## Staphylococcus aureus SAUSA300_0230, Putative membrane protein

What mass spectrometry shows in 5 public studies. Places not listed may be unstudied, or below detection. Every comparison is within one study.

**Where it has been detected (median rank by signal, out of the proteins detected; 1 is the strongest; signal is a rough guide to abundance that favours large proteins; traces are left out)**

- cultured cells: no. 740 of 1300 (3 studies, 660 to 1100)

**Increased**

- 500 µM 2,2-dipyridyl (6 h) vs untreated [Staphylococcus aureus USA300 LAC wild-type cells grown in TSB]: 1.8× (n=3)

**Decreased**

- 6 µM L15 (5 h) vs DMSO [Staphylococcus aureus USA300 Lac (JE2) cells]: 3.9× (n=4)
- 6 h vs 3 h of growth [cells of Staphylococcus aureus USA300 LAC grown in TSB]: 1.7× (n=4)
- 16 h vs 3 h of growth [cells of Staphylococcus aureus USA300 LAC grown in TSB]: 2.2× (n=4)
- growth on bovine serum vs growth on BHI [Staphylococcus aureus JE2 (MRSA) cultures grown on agar]: 1.6× (n=5)